== NP_001116249.1 – thioredoxin reductase 3, Gallus gallus ==

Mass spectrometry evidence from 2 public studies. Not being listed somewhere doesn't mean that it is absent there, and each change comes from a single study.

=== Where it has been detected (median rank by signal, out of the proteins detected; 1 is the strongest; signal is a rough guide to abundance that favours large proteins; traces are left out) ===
  upper beak epithelium: rank 500 of 1500 (1 study)
  egg tooth: rank 650 of 1400 (1 study)
  DF-1 cells (Gallus gallus with Infectious bursal disease virus): rank 1300 of 2900 (1 study)
  DF-1 cells: rank 1300 of 2800 (1 study)